# Protein composition of Salmonella bacteriophage particles

Bacteriophage particles were purified after infecting Salmonella, combining phages released naturally from lysing bacteria with phages recovered from infected bacteria that had been individually wrapped in a nanoscale polymer coating. The coating is meant to protect newly made phages from damage, particularly to tail proteins, during host lysis. A phage particle is built mainly from a protein head (capsid) that packages the genome and a tail that recognises and penetrates the host cell.

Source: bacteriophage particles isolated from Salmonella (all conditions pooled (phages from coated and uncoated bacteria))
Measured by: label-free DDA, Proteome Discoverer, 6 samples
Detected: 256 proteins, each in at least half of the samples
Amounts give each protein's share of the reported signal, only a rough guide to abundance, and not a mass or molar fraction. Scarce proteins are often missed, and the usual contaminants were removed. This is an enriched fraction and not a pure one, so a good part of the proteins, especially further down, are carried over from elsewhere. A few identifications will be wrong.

Rank,Gene or accession,Accession,Protein name,Abundance (ppm),Found in
1,A0A2Z5HKJ2,A0A2Z5HKJ2,Major head protein,180000,6/6
2,A0A2Z5HL00,A0A2Z5HL00,Tail sheath protein,120000,6/6
3,PKNFJJPA_00091,A0A7T8ISM8,DUF4815 domain-containing protein,110000,6/6
4,A0A2Z5HNE8,A0A2Z5HNE8,Tail protein,52000,6/6
5,A0A2Z5HJN8,A0A2Z5HJN8,Tail tube monomer,46000,6/6
6,BRM13314_00113,A0A976X8A0,Uncharacterized protein,44000,6/6
7,A0A2Z5HM57,A0A2Z5HM57,Tail spike 2,34000,6/6
8,YSD1_17,A0A498U580,Major capsid protein,28000,6/6
9,BRM13314_00070,A0A976RVL4,Uncharacterized protein,24000,6/6
10,BRM13313_00110,A0A976X616,Uncharacterized protein,16000,6/6
11,COFMJEFH_00066,A0A7T8EL42,Big-1 domain-containing protein,16000,6/6
12,BRM13314_00112,A0A976X6L3,Uncharacterized protein,14000,6/6
13,Vi01_152c,E1XTG1,Major capsid protein,14000,6/6
14,A0A2Z5HLH8,A0A2Z5HLH8,Phage protein,12000,6/6
15,K4I2S3,K4I2S3,Tail fiber protein,12000,6/6
16,HNKMKGGD_00187,A0A7T8EMS0,Uncharacterized protein,11000,6/6
17,A0A2Z5HKF0,A0A2Z5HKF0,Uncharacterized protein,11000,6/6
18,BRM13313_00183,A0A976RTP7,Uncharacterized protein,10000,6/6
19,HNKMKGGD_00158,A0A7T8EMR0,Uncharacterized protein,9900,6/6
20,A0A2Z5HL26,A0A2Z5HL26,Single-stranded DNA-binding protein,9500,6/6
21,BRM13314_00128,A0A976X8A4,Portal protein,8200,6/6
22,A0A977TGK7,A0A977TGK7,Uncharacterized protein,8100,6/6
23,BRM13312_00039,A0A976RVC6,Uncharacterized protein,8000,6/6
24,BRM13312_00180,A0A976RV84,Uncharacterized protein,7500,6/6
25,STW77_0090,A0A678P5F0,Tail fibers protein,6700,6/6
26,A0A2Z5HLU5,A0A2Z5HLU5,Uncharacterized protein,6300,6/6
27,STCF374_0063,A0A678QID2,Portal protein,5800,6/6
28,A0A2Z5HJK7,A0A2Z5HJK7,Phage protein,5500,6/6
29,tail,E1XT85,Gp5-tail associated lysozyme,5200,6/6
30,JHLACNCA_00028,A0A7T8ELK7,Sliding clamp,5000,6/6
31,STW77_0012,A0A678QSY3,DUF7270 domain-containing protein,5000,6/6
32,K4IG55,K4IG55,Major capsid protein,4900,6/6
33,118970sal3_00048,A0A192Y6E5,DUF2303 family protein,4900,6/6
34,A0A2Z5HJJ1,A0A2Z5HJJ1,Putative peptidoglycan binding protein,4400,6/6
35,thyA,A0A7T8IUB2,Thymidylate synthase,3600,6/6
36,STCF374_0052,A0A678P5D4,Tail length tape-measure protein,3500,6/6
37,HNKMKGGD_00138,A0A7T8IV84,Uncharacterized protein,3400,6/6
38,COFMJEFH_00010,A0A7T8EKW7,DUF2815 family protein,3400,6/6
39,BRM13312_00067,A0A976RVE0,Uncharacterized protein,3300,6/6
40,UVSX,A0A976RTI9,Recombination and repair protein,3300,6/6
41,AAMKOAHC_00078,A0A7T8EMN3,Baseplate tail tube cap,3000,6/6
42,K4I6H6,K4I6H6,Tail fibers protein,3000,6/6
43,STW77_0099,A0A678Q5X0,Uncharacterized protein,2900,6/6
44,PKNFJJPA_00196,A0A7T8EII8,Baseplate tail tube,2900,6/6
45,AAMKOAHC_00161,A0A7T8EMC7,VWFA domain-containing protein,2800,6/6
46,HNKMKGGD_00085,A0A7T8EMQ4,Neck protein,2800,6/6
47,A0A2Z5HN53,A0A2Z5HN53,Proximal tail sheath stabilization protein,2800,6/6
48,A0A2Z5HJM1,A0A2Z5HJM1,Baseplate wedge component,2700,6/6
49,A0A2Z5HLF4,A0A2Z5HLF4,Threonine ammonia lyase,2700,6/6
50,HNKMKGGD_00098,A0A7T8EML6,Prohead core scaffold protein,2700,6/6
51,BRM13313_00085,A0A976RTQ5,Uncharacterized protein,2700,6/6
52,JHLACNCA_00006,A0A7T8IU62,DUF7425 domain-containing protein,2600,6/6
53,JHLACNCA_00076,A0A7T8ELN4,Sf6-type phage tail needle knob domain-containing protein,2500,6/6
54,STW77_0057,A0A678QIE0,DUF7217 domain-containing protein,2500,6/6
55,A0A2Z5HM64,A0A2Z5HM64,RIIB lysis inhibitor,2400,6/6
56,BRM13313_00029,A0A976RTJ8,Uncharacterized protein,2300,6/6
57,AAMKOAHC_00066,A0A7T8IUF8,Exonuclease A,2300,6/6
58,STW77_0031,A0A678PEJ8,ParB/Sulfiredoxin domain-containing protein,2100,6/6
59,COFMJEFH_00016,A0A7T8ITV6,HTH cro/C1-type domain-containing protein,1800,6/6
60,K4I3K6,K4I3K6,Phage protein,1700,6/6
61,EONOIOGO_00066,A0A7T8EM17,Decorator protein D,1700,6/6
62,BRM13314_00131,A0A976X7T1,Uncharacterized protein,1600,6/6
63,STW77_0039,A0A678NXP9,Uncharacterized protein,1600,6/6
64,nrdA,A0A7T8IV92,Ribonucleoside-diphosphate reductase,1600,6/6
65,A0A977TGJ1,A0A977TGJ1,Uncharacterized protein,1500,6/6
66,K4I6Q6,K4I6Q6,Uncharacterized protein,1500,6/6
67,A0A8E4NIN7,A0A8E4NIN7,PhoH-like protein,1400,6/6
68,nrdB,A0A7T8EMR9,ribonucleoside-diphosphate reductase,1400,6/6
69,K4I3C3,K4I3C3,Baseplate wedge protein gp6-like N-terminal helical domain-containing protein,1300,6/6
70,SP38_108,A0A0N7C9J2,Tail completion protein,1200,6/6
71,HNKMKGGD_00174,A0A7T8EMS2,IraD/Gp25-like domain-containing protein,1200,6/6
72,BRM13314_00121,A0A976RVP5,Neck protein,1200,6/6
73,JHLACNCA_00151,A0A7T8ELT1,Phage protein,1200,6/6
74,A0A192Y9B1,A0A192Y9B1,Tail protein,1100,6/6
75,eaa,Q03544,Eaa protein,1100,6/6
76,sbcC,A0A7T8EIN0,Nuclease SbcCD subunit C,1100,6/6
77,A0A2Z5HK08,A0A2Z5HK08,Translation repressor protein,1100,6/6
78,BRM13313_00086,A0A976RTP0,Uncharacterized protein,1000,6/6
79,A0A8E4JC87,A0A8E4JC87,Putative tail protein,1000,6/6
80,BRM13313_00019,A0A976X6R7,Uncharacterized protein,1000,6/6
81,A0A5J6TDI3,A0A5J6TDI3,Single-stranded DNA-binding protein,1000,6/6
82,118970sal3_00008,A0A192Y5T6,Major capsid protein,980,6/6
83,BRM13314_00194,A0A976RVV0,Uncharacterized protein,930,6/6
84,PKNFJJPA_00054,A0A7T8EIA1,PAS domain-containing protein,910,6/6
85,K4I3C1,K4I3C1,Tail fibers protein,870,6/6
86,A0A2Z5HMG0,A0A2Z5HMG0,Baseplate hub subunit protein,860,6/6
87,BRM13313_00089,A0A976RTL7,Uncharacterized protein,850,6/6
88,BRM13312_00157,A0A976X827,Uncharacterized protein,840,6/6
89,BRM13313_00124,A0A976RTL0,Uncharacterized protein,770,6/6
90,STW77_0049,A0A678NXQ1,Sliding-clamp-loader large subunit,760,6/6
91,A0A2Z5HLF7,A0A2Z5HLF7,DNA helicase,760,6/6
92,AAMKOAHC_00017,A0A7T8EM70,Uncharacterized protein,760,6/6
93,A0A2Z5HJH8,A0A2Z5HJH8,Uncharacterized protein,750,6/6
94,STW77_0027,A0A678QID6,Uncharacterized protein,740,6/6
95,JHLACNCA_00109,A0A7T8ELS0,Uncharacterized protein,700,6/6
96,A0A2Z5HLC9,A0A2Z5HLC9,Cell wall-associated hydrolase,610,6/6
97,LHMDDPJI_00069,A0A7T8EKM7,Uncharacterized protein,570,6/6
98,K4I2W5,K4I2W5,Baseplate wedge subunit,560,6/6
99,A0A2Z5HL25,A0A2Z5HL25,Uncharacterized protein,540,6/6
100,HNKMKGGD_00030,A0A7T8EMH5,Viral tegument-like protein,510,6/6
101,BRM13312_00054,A0A976RVD7,Uncharacterized protein,480,6/6
102,HHHIFKGA_00071,A0A7T8EMZ4,Uncharacterized protein,470,6/6
103,A0A192YA90,A0A192YA90,Head-tail preconnector protein,460,6/6
104,putative,E1XTI3,Tail fiber protein,440,6/6
105,tadA,A0A7T8IUK7,tRNA-specific adenosine deaminase,430,6/6
106,BRM13312_00012,A0A976RVA3,Uncharacterized protein,410,6/6
107,lig,A0A7T8EMH7,DNA ligase,410,6/6
108,JHLACNCA_00047,A0A7T8EM48,Prohead core protein,400,6/6
109,BRM13314_00080,A0A976X6P3,Uncharacterized protein,380,6/6
110,A0A2Z5HM48,A0A2Z5HM48,Terminase large subunit,370,6/6
111,STCF374_0042,A0A678P5D2,Uncharacterized protein,350,6/6
112,STW77_0187,A0A678P199,Putative deoxynucleotide monophosphate kinase,350,6/6
113,COFMJEFH_00071,A0A7T8EL45,Uncharacterized protein,350,6/6
114,A0A2Z5HLI8,A0A2Z5HLI8,DNA helicase,340,6/6
115,A0A2Z5HM72,A0A2Z5HM72,DNA topoisomerase (ATP-hydrolyzing),320,6/6
116,K4I332,K4I332,Baseplate hub subunit and tail lysozyme,320,6/6
117,PKNFJJPA_00154,A0A7T8ISP0,Macro domain-containing protein,320,6/6
118,A0A2Z5HM03,A0A2Z5HM03,Baseplate wedge subunit,310,6/6
119,BRM13312_00098,A0A976RWD9,Uncharacterized protein,300,6/6
120,A0A8E4JBM0,A0A8E4JBM0,DNA-directed DNA polymerase,300,6/6
121,STW77_0043,A0A678P185,Phage protein,290,6/6
122,K4I4J4,K4I4J4,Uncharacterized protein,290,6/6
123,A0A2Z5HKJ0,A0A2Z5HKJ0,Recombination-related endonuclease,280,6/6
124,tail sheath,E1XTG9,Tail sheath protein,270,6/6
125,BRM13312_00025,A0A976RVB3,Uncharacterized protein,270,6/6
126,STCF374_0055,A0A678NXP3,Big-1 domain-containing protein,270,6/6
127,A0A2Z5HL38,A0A2Z5HL38,Uncharacterized protein,260,6/6
128,STCF374_0017,A0A678PEI9,Recombination-associated protein,260,6/6
129,A0A8E4JCK1,A0A8E4JCK1,Uncharacterized protein,240,6/6
130,K4I311,K4I311,Uncharacterized protein,230,6/6
131,BRM13313_00186,A0A976X6T1,Uncharacterized protein,230,6/6
132,SP35_70,A0A0N7CFM8,Uncharacterized protein,220,6/6
133,SP38_70,A0A0N7CE42,Uncharacterized protein,220,6/6
134,A0A2Z5HJV6,A0A2Z5HJV6,Uncharacterized protein,220,6/6
135,A0A8E4JEP7,A0A8E4JEP7,Peptidase family S49,220,6/6
136,STW77_0076,A0A678P5E8,Tail sheath protein,220,6/6
137,HNKMKGGD_00178,A0A7T8EN91,Uncharacterized protein,210,6/6
138,BRM13312_00079,A0A976X7Q0,Uncharacterized protein,210,6/6
139,JHLACNCA_00004,A0A7T8EM09,Band 7 domain-containing protein,210,6/6
140,A0A2Z5HM25,A0A2Z5HM25,5'(3') deoxyribonucleotidase,190,6/6
141,LHMDDPJI_00010,A0A7T8EKL4,Uncharacterized protein,190,6/6
142,K4I6I0,K4I6I0,Threonine ammonia lyase,180,6/6
143,118970sal3_00042,A0A192Y6E0,Endodeoxyribonuclease,170,6/6
144,BRM13314_00125,A0A976RVP3,Tail sheath protein,170,6/6
145,STW77_0063,A0A678P187,Uncharacterized protein,170,6/6
146,HNKMKGGD_00011,A0A7T8IUL9,Uncharacterized protein,170,6/6
147,STW77_0038,A0A678NRD4,Uncharacterized protein,160,6/6
148,SP35_33,A0A0N7CFQ0,Resolvase,160,6/6
149,A0A192Y7F4,A0A192Y7F4,DUF7443 domain-containing protein,160,6/6
150,SP38_169,A0A0N7CDG4,Uncharacterized protein,150,6/6
151,STW77_0051,A0A678PEK0,Clamp loader subunit,150,6/6
152,PKNFJJPA_00108,A0A7T8ISM7,Threonine ammonia lyase,150,6/6
153,JHLACNCA_00106,A0A7T8ELQ4,RIIA lysis inhibitor,150,6/6
154,rIIB,E1XT11,RIIB Protector from prophage-induced early lysis,150,6/6
155,topoM,A0A7T8IUX9,Topoisomerase subunit,140,6/6
156,JHLACNCA_00105,A0A7T8ELT5,Uncharacterized protein,140,6/6
157,STW77_0054,A0A678NUC5,Putative DNA repair/recombination protein,130,6/6
158,K4I3A1,K4I3A1,Threonine ammonia lyase,130,6/6
159,A0A2Z5HKQ5,A0A2Z5HKQ5,Putative dUTP diphosphatase,130,6/6
160,A0A2Z5HJB4,A0A2Z5HJB4,Uncharacterized protein,120,6/6
161,STW77_0182,A0A678NRG4,DnaB-like replicative helicase,120,6/6
162,A0A977TGV3,A0A977TGV3,Uncharacterized protein,110,6/6
163,118970sal3_00116,A0A192Y7N7,Regulatory protein,110,6/6
164,A0A8E4NKC0,A0A8E4NKC0,Uncharacterized protein,100,6/6
165,K4I4X7,K4I4X7,RIIB protein,100,6/6
166,HNKMKGGD_00086,A0A7T8EN16,Uncharacterized protein,99,6/6
167,A0A8E4JBJ9,A0A8E4JBJ9,DUF4815 domain-containing protein,99,6/6
168,AAMKOAHC_00157,A0A7T8IUJ9,Uncharacterized protein,93,6/6
169,SP38_95,A0A0N7CEM2,Uncharacterized protein,92,6/6
170,STW77_0004,A0A678NUB9,DNA primase,91,6/6
171,BRM13313_00040,A0A976RTN7,Uncharacterized protein,86,6/6
172,BRM13313_00057,A0A976RU74,Uncharacterized protein,84,6/6
173,SP38_140,A0A0N7CER0,Superinfection exclusion protein,79,6/6
174,A0A8E4NKC3,A0A8E4NKC3,Uncharacterized protein,77,6/6
175,BKJIKHDO_00016,A0A7T8EJM4,Tail spike protein,75,6/6
176,BLPGFMDP_00011,A0A7T8EJP2,Uncharacterized protein,69,6/6
177,Vi01_031,E1XT40,DUF304 domain-containing protein,69,6/6
178,STW77_0017,A0A678QID5,Recombination-related endonuclease,69,6/6
179,A0A977TGJ5,A0A977TGJ5,Uncharacterized protein,68,6/6
180,K4I6R6,K4I6R6,ribonucleoside-diphosphate reductase,65,6/6
181,EONOIOGO_00061,A0A7T8IUU6,Uncharacterized protein,64,6/6
182,STCF374_0047,A0A678PEJ2,Tip attachment protein J domain-containing protein,61,6/6
183,STW77_0106,A0A678QSZ6,Uncharacterized protein,60,6/6
184,BRM13312_00149,A0A976RW76,Uncharacterized protein,60,6/6
185,HNKMKGGD_00144,A0A7T8EMP8,ATP-dependent helicase C-terminal domain-containing protein,60,6/6
186,BLPGFMDP_00020,A0A7T8IT93,Uncharacterized protein,59,6/6
187,HNKMKGGD_00108,A0A7T8IV76,Uncharacterized protein,57,6/6
188,K4I366,K4I366,Serine/threonine protein phosphatase,53,6/6
189,SP38_171,A0A0N7C9N5,Uncharacterized protein,52,6/6
190,K4I3G8,K4I3G8,Tail tube protein,50,6/6
191,LHMDDPJI_00049,A0A7T8ITQ4,Tip attachment protein J domain-containing protein,48,6/6
192,LHMDDPJI_00059,A0A7T8EKL6,Nucleoside 2-deoxyribosyltransferase,44,6/6
193,K4I2Q9,K4I2Q9,Uncharacterized protein,43,6/6
194,STW77_0035,A0A678Q5W2,Carrier domain-containing protein,39,6/6
195,A0A8E4JBS2,A0A8E4JBS2,Uncharacterized protein,39,6/6
196,BRM13314_00187,A0A976X6M6,Uncharacterized protein,39,6/6
197,STW77_0180,A0A678P5H0,Uncharacterized protein,38,6/6
198,HNKMKGGD_00157,A0A7T8EMP9,Uncharacterized protein,37,6/6
199,BRM13313_00167,A0A976RTN3,Uncharacterized protein,36,6/6
200,STW77_0150,A0A678P5G5,C-N hydrolase superfamily protein,33,6/6
201,JOLCFIKJ_00032,A0A7T8IU50,Uncharacterized protein,32,6/6
202,PKNFJJPA_00101,A0A7T8EIC7,Uncharacterized protein,31,6/6
203,JHLACNCA_00133,A0A7T8IUR9,Uncharacterized protein,31,6/6
204,smc,A0A7T8IUC2,Chromosome partition protein,30,6/6
205,Vi01_169c,E1XTH8,Conserved phage associated protein,29,6/6
206,BRM13313_00188,A0A976X6V3,Uncharacterized protein,29,6/6
207,LHMDDPJI_00051,A0A7T8IU41,Uncharacterized protein,28,6/6
208,HNKMKGGD_00003,A0A7T8EMF0,DNA helicase loader,28,6/6
209,118970sal3_00079,A0A1C9IHY4,Portal protein,26,6/6
210,K4IG38,K4IG38,Head completion nuclease,24,6/6
211,A0A8E4JC35,A0A8E4JC35,DNA gyrase/topoisomerase IV subunit A,24,6/6
212,BRM13314_00011,A0A976RWE7,Uncharacterized protein,18,6/6
213,Vi01_068c,E1XT77,Uncharacterized protein,18,6/6
214,K4I3J6,K4I3J6,DNA helicase,18,6/6
215,A0A192Y7K2,A0A192Y7K2,Uncharacterized protein,18,5/6
216,BRM13312_00037,A0A976RVB9,Uncharacterized protein,18,6/6
217,SP38_67,A0A0N6WG89,Virulence-associated VriC protein,17,6/6
218,BRM13312_00112,A0A976X817,Uncharacterized protein,16,6/6
219,HHHIFKGA_00035,A0A7T8IV45,Uncharacterized protein,16,6/6
220,A0A8E4NIM3,A0A8E4NIM3,Tail sheath protein subtilisin-like domain protein,16,6/6
221,HNKMKGGD_00015,A0A7T8EMG3,Serine/threonine protein phosphatase,15,6/6
222,Vi01_093c,E1XTA2,Phage associated protein,15,6/6
223,K4I2L2,K4I2L2,Lipoprotein,14,5/6
224,HNKMKGGD_00107,A0A7T8IV05,Uncharacterized protein,14,6/6
225,SP35_69,A0A0N7CFS9,Uncharacterized protein,14,6/6
226,JIPKCDKL_00040,A0A7T8EI53,Uncharacterized protein,13,6/6
227,BRM13312_00135,A0A976RV52,Uncharacterized protein,12,6/6
228,SP35_20,A0A0N7CAA6,Prohead protease,12,6/6
229,K4I6P1,K4I6P1,VWFA domain-containing protein,12,6/6
230,BRM13313_00034,A0A976X6S0,Uncharacterized protein,11,6/6
231,118970sal3_00086,A0A192Y5U4,Phage protein,11,6/6
232,COFMJEFH_00036,A0A7T8EL24,Uncharacterized protein,11,6/6
233,AAMKOAHC_00126,A0A7T8IUH7,Uncharacterized protein,10,6/6
234,BRM13312_00051,A0A976RVQ2,Uncharacterized protein,9.8,6/6
235,BRM13313_00173,A0A976X6V1,Uncharacterized protein,8.7,6/6
236,K4I4V8,K4I4V8,Uncharacterized protein,8.7,4/6
237,K4I2W8,K4I2W8,DUF4815 domain-containing protein,7.8,6/6
238,STW77_0175,A0A678PEL8,Uncharacterized protein,7.5,6/6
239,BRM13312_00081,A0A976RVS2,Uncharacterized protein,7.3,6/6
240,A0A8E4JBV8,A0A8E4JBV8,"Portal protein, lambda family",7,6/6
241,COFMJEFH_00051,A0A7T8EL34,Lysis protein A,6.8,6/6
242,I4L,A0A976X838,Ribonucleoside-diphosphate reductase large subunit,6.8,4/6
243,rnhA,A0A7T8ISL4,ribonuclease H,6.3,4/6
244,118970sal3_00098,A0A192Y7M1,Tail protein,6.3,5/6
245,BRM13312_00148,A0A976RV58,Uncharacterized protein,6.1,5/6
246,A0A8E4JEM1,A0A8E4JEM1,Uncharacterized protein,5.2,6/6
247,STW77_0006,A0A678P5D8,Phage protein,5.1,6/6
248,LHMDDPJI_00055,A0A7T8EKQ2,Uncharacterized protein,5,6/6
249,BRM13312_00018,A0A976X7G7,Uncharacterized protein,3.9,4/6
250,ssb,E1XT76,Single-stranded DNA-binding protein,3.6,4/6
251,eaa1,I6S1L7,,3,4/6
252,Vi01_028,E1XT37,Uncharacterized protein,2.7,3/6
253,COFMJEFH_00068,A0A7T8EL11,Uncharacterized protein,2.2,3/6
254,BRM13312_00062,A0A976X6M5,DNA topoisomerase medium subunit,2,3/6
255,A0A2Z5HLA2,A0A2Z5HLA2,DNA ligase,1.8,6/6
256,SP38_164,A0A0N7CCT1,Phage protein,0.45,3/6

Most of the most abundant proteins are virion structural components: the major head protein, tail sheath, a tail protein, tail tube monomer and a tail spike, with portal, neck, baseplate and tail fiber proteins further down. A DUF4815 domain-containing protein of unknown function is, however, the third most abundant entry. Matches were made against sequences from many related Salmonella phages, so one phage protein can appear under several homologous entries, as with the several separate major capsid proteins. Many identifications are uncharacterized proteins. Values are each protein's share of the total measured signal, not absolute amounts.